SMG5 – Nonsense-mediated mRNA decay factor SMG5 in Homo sapiens

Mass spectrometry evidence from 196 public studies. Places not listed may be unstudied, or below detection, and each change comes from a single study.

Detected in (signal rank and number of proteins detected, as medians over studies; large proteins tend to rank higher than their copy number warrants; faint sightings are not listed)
• MDA-MB-231-LM2 cells  rank 1600 of 5600 (1 study)
• SK-BR-3 cells  rank 2400 of 5600 (1 study)
• colorectal cancer organoids  rank 2600 of 6200 (1 study)
• MDA-MB-468 cells  rank 3100 of 8200 (2 studies, 1500 to 4700)
• 1321N1 cells  rank 3600 of 11000 (1 study)
• AML cells  rank 2600 of 5700 (1 study)
• MEL202 R625G-DEG cells  rank 3100 of 7900 (1 study)
• HCCLM3 cells  rank 2700 of 5800 (1 study)
• NCI-H1568 cells  rank 3000 of 7200 (1 study)
• prostate cancer cells  rank 3400 of 8400 (2 studies, 1500 to 5300)
• D283 Med cells  rank 3600 of 9600 (1 study)
• LM2 cells  rank 3300 of 7400 (1 study)
• Hs 578T cells  rank 2900 of 5500 (1 study)
• cultured breast cell line  rank 3300 of 6900 (1 study)
• Kasumi-1 cells  rank 2600 of 4200 (1 study)
• iPSC-derived neurons  rank 3700 of 8100 (3 studies, 3500 to 5100)
• JJN-3 cells  rank 3800 of 8400 (1 study)
• BT-20 cells  rank 3800 of 8100 (1 study)
• BT-474 cells  rank 3300 of 6100 (3 studies, 1700 to 5400)
• NCI-H929 cells  rank 3900 of 8500 (1 study)
• NB1 cells  rank 3900 of 8300 (2 studies, 3200 to 4600)
• Huh7 cells (Homo sapiens with MERS coronavirus)  rank 3600 of 6900 (1 study)
• OCI-Ly1 cells  rank 3900 of 7900 (1 study)
• THP-1 cells  rank 3300 of 5900 (1 study)
• MCF10A cells  rank 3800 of 7500 (2 studies, 2200 to 5300)
• HL-60 cells  rank 3300 of 5600 (2 studies, 2800 to 3800)
• embryoid bodies  rank 4300 of 9500 (1 study)
• trophectoderm-like cells  rank 4200 of 8600 (1 study)
• melanoma cells  rank 3900 of 7400 (1 study)
• cultured cancer cells  rank 4100 of 8300 (1 study)
• HaCaT cells (Homo sapiens with Human alphaherpesvirus 1)  rank 3700 of 6600 (1 study)
• Hep3B2.1-7 cells  rank 3700 of 6600 (1 study)
• PSN1 cells  rank 4300 of 8900 (1 study)
• HFFF2 cells (Homo sapiens with Human betaherpesvirus 5)  rank 3700 of 6800 (1 study)
• lymphoma cell lines  rank 4300 of 9100 (1 study)
• TEX cells  rank 3800 of 6800 (1 study)
• MM.1S cells  rank 4200 of 8300 (1 study)
• QBI-293 cells  rank 3900 of 7000 (1 study)
• VL-17A cells  rank 3600 of 6100 (1 study)
• SNU-423 cells  rank 3800 of 6600 (1 study)
• BLM cells  rank 4100 of 7700 (1 study)
• A375 cells  rank 4300 of 8000 (5 studies, 3800 to 4700)
• DU145 cells  rank 3700 of 6000 (1 study)
• A673 cells  rank 3800 of 6300 (1 study)
• LS180 cells  rank 5000 of 11000 (1 study)
• MIA PaCa-2 cells  rank 3800 of 6100 (1 study)
• SUM159PT cells  rank 3900 of 6400 (3 studies, 3000 to 4800)
• MCF7 cells  rank 4000 of 6900 (8 studies, middle half 3200 to 4800)
• SNU-C5 cells (Homo sapiens with Escherichia coli)  rank 4700 of 9100 (1 study)
• Jurkat cells  rank 4300 of 7600 (4 studies, 2700 to 5000)
• HEK293 cells  rank 4400 of 7900 (14 studies, middle half 3600 to 5300)
• HPAC cells  rank 3900 of 6100 (1 study)
• 22Rv1 cells  rank 4200 of 7000 (2 studies, 4100 to 4200)
• KBM-7 cells  rank 4300 of 7500 (1 study)
• HCT116 cells  rank 4200 of 7200 (5 studies, 3300 to 4900)
• kidney tubular epithelial cells  rank 4800 of 9200 (1 study)
• SNU-C5 cells  rank 4500 of 8000 (1 study)
• HAP1 cells  rank 4500 of 7900 (4 studies, 3800 to 5300)
• H460 cells  rank 4100 of 6500 (1 study)
• white matter  rank 4200 of 6900 (1 study)
• HFFF-TERT fibroblasts (Homo sapiens with human cytomegalovirus)  rank 4300 of 7300 (1 study)
• Panc 10.05 cells  rank 3700 of 5500 (1 study)
• TIG-3 cells  rank 4100 of 6700 (1 study)
• HT-29 cells  rank 4900 of 9400 (2 studies, 4400 to 5500)
• endothelial colony forming cells  rank 4700 of 8300 (1 study)
• U2OS cells  rank 4400 of 7500 (6 studies, 3200 to 5900)
• T-ALL cells  rank 4400 of 7500 (1 study)
• GSC456 glioblastoma stem cells  rank 4300 of 7000 (1 study)
• SEM cells  rank 4700 of 8100 (1 study)
• lentoid bodies  rank 4800 of 8700 (1 study)
• HEK293T cells  rank 4400 of 7400 (15 studies, middle half 4100 to 4700)
• SH-SY5Y cells  rank 4800 of 8700 (5 studies, 4100 to 6000)
• MDA-MB-231 cells  rank 4500 of 7700 (5 studies, 1800 to 6300)
• OECM-1 cells  rank 4200 of 6700 (1 study)
• K562 cells  rank 4500 of 7600 (8 studies, middle half 3000 to 4700)
• RKO cells  rank 4300 of 6700 (2 studies, 3400 to 5200)
• NALM-6 cells  rank 4700 of 8100 (1 study)
• COR-L24 cells  rank 4800 of 8500 (1 study)
• induced pluripotent stem cells  rank 4700 of 8000 (8 studies, middle half 4300 to 5200)
• HFFF2 cells  rank 4400 of 6700 (1 study)
• HepG2 cells  rank 4800 of 8200 (5 studies, 3500 to 5800)
• U1 cells (Homo sapiens with Human immunodeficiency virus 1)  rank 4300 of 6400 (1 study)
• LNCaP cells  rank 4300 of 6300 (1 study)
• WM239A cells  rank 4500 of 7100 (1 study)
• SW480 cells  rank 5000 of 8500 (3 studies, 4800 to 5800)
• AsPC-1 cells  rank 4400 of 6700 (1 study)
• OV81.2 cells  rank 4600 of 7200 (1 study)
• SK-MEL-28 cells  rank 5600 of 11000 (1 study)
• Huh7 cells  rank 5200 of 9000 (4 studies, 3600 to 5800)
• brain endothelial cells  rank 5000 of 8500 (1 study)
• embryonic stem cells  rank 4900 of 8000 (2 studies, 4300 to 5500)
• jejunal mucosa  rank 4400 of 6400 (1 study)
• iPSC-derived microglia  rank 4400 of 6500 (1 study)
• HFFF-TERT fibroblasts (Homo sapiens with Human betaherpesvirus 5)  rank 4900 of 7800 (1 study)
• LP-1 cells  rank 5000 of 8100 (1 study)
• lung endothelial cells  rank 5100 of 8500 (1 study)
• Ewing sarcoma cells  rank 4800 of 7300 (1 study)
• urothelial cells (Homo sapiens with BK polyomavirus)  rank 4800 of 7500 (1 study)
• PC-3 cells  rank 4800 of 7500 (3 studies, 4300 to 5900)
• kidney endothelial cells  rank 5100 of 8500 (1 study)
• aortic endothelial cells  rank 5200 of 8600 (1 study)
• MelJuSo cells  rank 4600 of 6700 (1 study)
• colorectal tumor  rank 5000 of 8000 (2 studies, 4100 to 5900)
• blood outgrowth endothelial cells  rank 5100 of 8300 (1 study)
• lung  rank 5600 of 9800 (2 studies, 5100 to 6000)
• SW620 cells  rank 4800 of 7300 (2 studies, 4700 to 4900)
• MD55A3 cells  rank 4900 of 7700 (1 study)
• Caco-2 cells (Homo sapiens with Severe acute respiratory syndrome coronavirus 2)  rank 4800 of 7400 (1 study)
• Caco-2 cells  rank 4800 of 7400 (1 study)
• renal proximal tubular epithelial cells (Homo sapiens with BK polyomavirus)  rank 4900 of 7500 (1 study)
• SK-MEL-147 cells  rank 5100 of 8000 (1 study)
• LS1034 cells  rank 5000 of 7900 (1 study)
• PANC-1 cells  rank 5200 of 8400 (3 studies, 4000 to 5500)
• osteosarcoma cells  rank 4800 of 7100 (1 study)
• HaCaT cells  rank 5200 of 8400 (3 studies, 3700 to 5700)
• glioma stem cells  rank 5300 of 8500 (2 studies, 3900 to 6700)
• urothelial cells  rank 5000 of 7500 (1 study)
• SK-MEL-2 cells  rank 5200 of 8000 (1 study)
• iPSC-derived cardiomyocytes  rank 6100 of 11000 (1 study)
• iPSC-derived neural cells  rank 5300 of 8300 (1 study)
• GAMG cells  rank 4900 of 7000 (2 studies, 4600 to 5100)
• cardiac endothelial cells  rank 5300 of 8400 (1 study)
• Flp-In 293 cells  rank 5100 of 7700 (1 study)
• pancreatic tumor  rank 5100 of 7600 (1 study)
• T-REx-293 cells  rank 5500 of 8900 (1 study)
• NCI-H2030 cells  rank 5200 of 7900 (1 study)
• Calu-3 cells (Homo sapiens with Severe acute respiratory syndrome coronavirus 2)  rank 5000 of 7400 (3 studies, 5000 to 5100)
• renal proximal tubular epithelial cells  rank 5100 of 7500 (1 study)
• TT cells  rank 5300 of 8100 (1 study)
• NCI-H1975 cells  rank 5200 of 7900 (1 study)
• glioblastoma cells  rank 5500 of 8700 (2 studies, 5000 to 6000)
• HT-1080 cells  rank 5400 of 8500 (2 studies, 5200 to 5700)
• articular chondrocytes  rank 5000 of 7200 (1 study)
• OPM-2 cells  rank 5400 of 8100 (1 study)
• ARPE-19 cells  rank 5400 of 8300 (1 study)
• MEG-01 cells  rank 5100 of 7400 (1 study)
• 293T cells (Homo sapiens with Severe acute respiratory syndrome coronavirus 2)  rank 5200 of 7600 (1 study)
• liver endothelial cells  rank 5500 of 8400 (1 study)
• LPS141 cells  rank 5400 of 8200 (1 study)
• 293T cells  rank 5200 of 7600 (1 study)
• KYSE-270 cells  rank 5600 of 8300 (1 study)
• HUVEC  rank 5800 of 8900 (2 studies, 5100 to 6400)
• A431 cells  rank 5500 of 7900 (1 study)
• prefrontal cortex  rank 5700 of 8500 (1 study)
• foreskin fibroblasts  rank 6000 of 9000 (1 study)
• MAST109 cells  rank 6000 of 8700 (1 study)
• A549 cells  rank 6200 of 9300 (3 studies, 4300 to 6400)
• Mast97 cells  rank 6000 of 8700 (1 study)
• NCI-H660 cells  rank 6500 of 9500 (1 study)

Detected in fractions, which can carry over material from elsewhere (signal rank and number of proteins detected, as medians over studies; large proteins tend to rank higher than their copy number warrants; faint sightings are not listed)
• Huh7 cells, cytoplasm  rank 1100 of 5700 (1 study)
• HEK293T cells, microsomes  rank 1300 of 6400 (1 study)

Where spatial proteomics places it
• nucleus  U2OS cells

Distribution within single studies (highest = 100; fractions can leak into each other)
• HCC2157 cells 100, HCC1599 cells 75, MDA-MB-468 cells 61, BT-549 cells 58, down to SUM185PE cells 42

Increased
• triple-negative breast tumor vs matched adjacent non-tumor tissue — surgically resected breast tissue from patients with triple-negative breast cancer — 1.7-fold (n=9)
• auxin-induced UPF1 depletion (12 h) vs DMSO — human HCT116 cells with auxin-inducible degron-tagged UPF1 — 1.8-fold (n=3)
• auxin-induced UPF1 depletion (15 h) vs DMSO — human HCT116 cells with auxin-inducible degron-tagged UPF1 — 1.8-fold (n=5)
• auxin-induced UPF1 depletion (18 h) vs DMSO — human HCT116 cells with auxin-inducible degron-tagged UPF1 — 1.6-fold (n=5)
• auxin-induced UPF1 depletion (24 h) vs DMSO — human HCT116 cells with auxin-inducible degron-tagged UPF1 — 2.1-fold (n=4)
• MG132 (from 2 h after infection) vs no MG132, in vaccinia virus infection at 12 h — human HFFF-TERT fibroblasts — 1.3-fold (n=3)
• iPSC 201B7 vs parental dermal fibroblasts — human induced pluripotent stem cells 201B7 vs human dermal fibroblasts HDF1388 in culture — 2.6-fold (n=3)
• PC3 prostate cancer cells vs benign RWPE-1 cells, both in MEM — human PC3 prostate cancer cells vs human RWPE-1 benign prostate epithelial cells — 1.5-fold (n=3)
• 1 nM R1881 for 28 h vs DMSO — human VCaP prostate cancer cells after 2 days in hormone-deprived medium — 1.5-fold (n=3)

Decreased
• 5 µM FRB44 vs untreated — patient-derived GNS166 glioma stem cells cultured as adherent neural stem cell cultures — 1.6-fold (n=4)
• 5 µM FRB56 vs untreated — patient-derived GNS166 glioma stem cells cultured as adherent neural stem cell cultures — 1.7-fold (n=4)
• MRPS27 knockout vs wild type — human HEK293 cells — 2.2-fold (n=4)
• MRPS31 knockout vs wild type — human HEK293 cells — 1.6-fold (n=4)
• ATP5F1B knockout vs wild type — human HEK293 cells — 1.5-fold (n=3)
• doxycycline-induced SPG7 E409Q vs uninduced (DMSO) — human HEK cells with inducible His-tagged SPG7 — 1.8-fold (n=5)
• induced hepatocytes vs iPSCs, both control — induced hepatocytes differentiated from human iPSCs in culture vs human induced pluripotent stem cells — 1.8-fold (n=5)
• day 2 vs day 0 of neuronal differentiation — H9 human embryonic stem cells differentiating into induced neurons by NGN2 induction — 1.5-fold (n=2)
• day 4 vs day 0 of neuronal differentiation — H9 human embryonic stem cells differentiating into induced neurons by NGN2 induction — 1.9-fold (n=2)
• day 6 vs day 0 of neuronal differentiation — H9 human embryonic stem cells differentiating into induced neurons by NGN2 induction — 1.8-fold (n=2)
• day 8 vs day 0 of neuronal differentiation — H9 human embryonic stem cells differentiating into induced neurons by NGN2 induction — 1.5-fold (n=2); this study has 2 more such comparisons
• day 7 of neuronal induction vs undifferentiated iPSCs — human iPSC-derived cells carrying doxycycline-inducible NGN2, cultured feeder-free — 1.6-fold (n=3)
• day 28 of neuronal differentiation vs undifferentiated iPSCs — human KOLF2.1J iPSCs differentiated into neurons in culture — 2.4-fold (n=5)
• day 11 of differentiation vs day 0 iPSCs — human Ff-I01 iPSCs differentiated into hepatocyte-like cells in 2D culture — 1.4-fold (n=3)
• day 13 of differentiation vs day 0 iPSCs — human Ff-I01 iPSCs differentiated into hepatocyte-like cells in 2D culture — 1.8-fold (n=3)
• day 17 of differentiation vs day 0 iPSCs — human Ff-I01 iPSCs differentiated into hepatocyte-like cells in 2D culture — 2-fold (n=2)
• long-term estrogen-deprived (LTED) vs parental, both serum-starved and unstimulated — human MCF7 breast cancer cells — 1.6-fold (n=3)
• long-term estrogen-deprived (LTED) cells in their own estrogen-free medium vs parental cells in normal medium — human MCF7 breast cancer cells — 1.7-fold (n=3)
• doxycycline-induced EWSR1-FLI1 knockdown vs untreated — human MHH-ES-1 Ewing sarcoma cells with doxycycline-inducible EWSR1-FLI1 shRNA — 2.5-fold (n=3)
• doxycycline-induced CDS2 knockout vs DMSO vehicle — human OMM2.5 uveal melanoma cells expressing Cas9 with a doxycycline-inducible CDS2 sgRNA — 1.6-fold (n=3)
• 500 nM brequinar (7 days) vs DMSO — human PaTu-8902 pancreatic cancer cells — 1.5-fold (n=3)
• 5 uM brequinar (24 h) vs DMSO — human PaTu-8988T pancreatic cancer cells — 1.4-fold (n=3)
• doxycycline-induced EWSR1-FLI1 knockdown vs untreated — human RD-ES Ewing sarcoma cells with doxycycline-inducible EWSR1-FLI1 shRNA — 5.2-fold (n=3)
• KSFM vs MEM culture medium in RWPE-1 cells — human RWPE-1 benign prostate epithelial cells — 1.5-fold (n=3)
• 10 µM TBBPA vs DMSO (8 days) — in vitro differentiated human SGBS adipocytes — 2.2-fold (n=4)
• 10 µM TCBPA vs DMSO (8 days) — in vitro differentiated human SGBS adipocytes — 1.6-fold (n=4)
• doxycycline-induced EWSR1-FLI1 knockdown vs untreated — human SK-ES-1 Ewing sarcoma cells with doxycycline-inducible EWSR1-FLI1 shRNA — 1.6-fold (n=3)

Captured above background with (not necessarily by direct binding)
• FLAG-SMG5 pull-down vs FLAG control — anti-FLAG pull-downs from doxycycline-induced human Flp-In T-REx 293 stable cell lines — 340-fold (n=4)
• FLAG-SMG5 1-853 pull-down vs FLAG control — anti-FLAG pull-downs from doxycycline-induced human Flp-In T-REx 293 stable cell lines — 320-fold (n=4)
• wild-type TTP-APEX2 pull-down vs GFP-APEX2 pull-down — streptavidin pull-downs of APEX2-labelled proteins from human HEK293 cells expressing APEX2-fused constructs — 2.1-fold (n=3)
• TurboID-RNF10 (24 h) pull-down vs TurboID-eGFP (6 h induction) pull-down — streptavidin pull-downs of biotinylated proteins from human HEK293 Flp-In cells expressing TurboID-RNF10 vs streptavidin pull-downs of biotinylated proteins from human HEK293 Flp-In cells expressing TurboID-eGFP — 4.8-fold (n=3)
• organic solvent extraction followed by Ti4+-IMAC capture vs total cell lysate — human 293T cells — quantified only in Ti4+-IMAC capture (n=3)
• miniTurbo-mCherry-p62 proximity labelling vs mCherry-p62 without miniTurbo — streptavidin pull-downs of biotinylated proteins from human RPE1 cells stably expressing mCherry-p62 — 2.3-fold (n=4)
• MX2-TurboID fusion vs TurboID released from MX2 (T2A control), no interferon — streptavidin pull-downs of biotinylated proteins from human U87-MG cells expressing doxycycline-induced MX2 constructs with TurboID — 3.2-fold (n=4)
• MX2-TurboID fusion vs TurboID released from MX2 (T2A control), both infected with HSV-1 — streptavidin pull-downs of biotinylated proteins from human U87-MG cells expressing doxycycline-induced MX2 constructs with TurboID — 2.9-fold (n=4)

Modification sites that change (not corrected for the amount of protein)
• S457 phosphorylation (Q9UPR3): LB-100 (4 µM, 12 h) vs untreated — human SW-480 colorectal adenocarcinoma cells — 1.9-fold higher (n=4)
• S843 phosphorylation (Q9UPR3): okadaic acid vs untreated — human retinal pigment epithelial cells — 2-fold higher (n=3)